**BHLHZip transcription factor BIGMAX (bigmax) in Drosophila melanogaster**

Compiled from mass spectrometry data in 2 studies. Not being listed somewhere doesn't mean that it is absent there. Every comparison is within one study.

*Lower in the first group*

• salm knockdown vs wild type [indirect flight muscles of adult Drosophila melanogaster]: 6.1× (n=2)

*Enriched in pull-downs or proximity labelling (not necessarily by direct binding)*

• double-stranded ISD vs single-stranded ISD DNA [nucleic acid affinity pull-downs from lysates of Drosophila melanogaster S2 cells]: 91× (n=3)

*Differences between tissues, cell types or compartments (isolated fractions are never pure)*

• jump muscle vs flight muscle [Drosophila melanogaster]: 6.5× lower (n=2)